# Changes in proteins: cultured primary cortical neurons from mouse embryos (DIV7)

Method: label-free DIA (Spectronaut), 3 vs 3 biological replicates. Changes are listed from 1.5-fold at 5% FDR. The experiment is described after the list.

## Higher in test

| symbol | fold | consistent replicates |
| --- | --- | --- |
| Marcksl1 | 2.2× | 3/3 |
| Nptn | 2.1× | 3/3 |
| Gap43 | 1.7× | 3/3 |
| Marcks | 1.7× | 3/3 |
| Slc6a11 | 1.7× | 3/3 |
| Fnbp1l | 1.6× | 3/3 |
| Rpl28 | 1.5× | 3/3 |

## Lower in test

| symbol | fold | consistent replicates |
| --- | --- | --- |
| Mbp | 7.5× | 3/3 |
| Ptn | 2.3× | 3/3 |
| Serpine2 | 2.3× | 3/3 |
| Sugp2 | 2.2× | 3/3 |
| Gpsm1 | 2.1× | 3/3 |
| Anxa3 | 2× | 3/3 |
| Copz1 | 2× | 3/3 |
| Cep170 | 2× | 3/3 |
| Fth1 | 2× | 3/3 |
| Camk2g | 1.9× | 3/3 |
| Ubqln2 | 1.9× | 3/3 |
| Rps27a | 1.8× | 3/3 |
| Reep1 | 1.6× | 3/3 |
| Atad1 | 1.6× | 3/3 |
| Ctnnd2 | 1.6× | 3/3 |
| Pcsk1n | 1.6× | 3/3 |
| Mgst3 | 1.6× | 3/3 |
| Rps15 | 1.6× | 3/3 |
| Picalm | 1.5× | 3/3 |
| Atp5mg | 1.5× | 3/3 |
| Vamp2 | 1.5× | 3/3 |
| Atxn2 | 1.5× | 3/3 |
| Pcp4 | 1.5× | 3/3 |
| Necap1 | 1.5× | 3/3 |
| Srcin1 | 1.5× | 3/3 |

What differed: glutamate (240 min) vs untreated. Cortical neurons from embryonic day 14–15 C57BL/6 mouse embryos were grown for 7 days and then treated with 100 µM glutamate for 4 hours, or left untreated. Prolonged glutamate exposure overstimulates NMDA and other ionotropic glutamate receptors, driving calcium overload, calpain activation and excitotoxic neuronal death. The cultures are predominantly neurons with a small share of astrocytes.

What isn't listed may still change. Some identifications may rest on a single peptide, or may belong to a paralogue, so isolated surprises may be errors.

Decreases outnumber increases. They include synaptic vesicle and endocytic proteins such as VAMP2, PICALM and NECAP1, the scaffold proteins SRCIN1 and catenin delta-2, and the CaMKII gamma subunit, alongside a sharp fall in myelin basic protein. The increases are led by the lipid-anchored membrane proteins MARCKS, MARCKS-related protein and GAP43, together with neuroplastin.